mbf1 – Multiprotein-bridging factor 1, Schizosaccharomyces pombe

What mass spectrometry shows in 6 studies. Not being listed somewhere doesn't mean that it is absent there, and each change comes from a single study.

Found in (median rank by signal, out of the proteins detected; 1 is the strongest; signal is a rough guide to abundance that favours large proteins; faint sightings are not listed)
  cultured cells; rank 480 of 1800 (4 studies, 260 to 770)

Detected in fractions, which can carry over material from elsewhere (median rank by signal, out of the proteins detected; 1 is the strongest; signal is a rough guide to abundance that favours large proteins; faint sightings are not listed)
  cultured cells, culture medium; rank 46 of 2800 (1 study)

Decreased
  thiamine (6 h, slp1 repression) vs 0 h — fission yeast p41-nmt1:slp1 cells grown in EMM — 1.6× (n=4)
  phosphate-free medium for 8 h vs before starvation — Schizosaccharomyces pombe whole-cell lysates — 1.8×
  phosphate-free medium for 12 h vs before starvation — Schizosaccharomyces pombe whole-cell lysates — 2.5×
  phosphate-free medium for 24 h vs before starvation — Schizosaccharomyces pombe whole-cell lysates — 4.7×
  phosphate starvation for 12 h vs phosphate-replete medium — culture medium of Schizosaccharomyces pombe cells grown in defined synthetic medium for 12 h — 2.5× (n=3)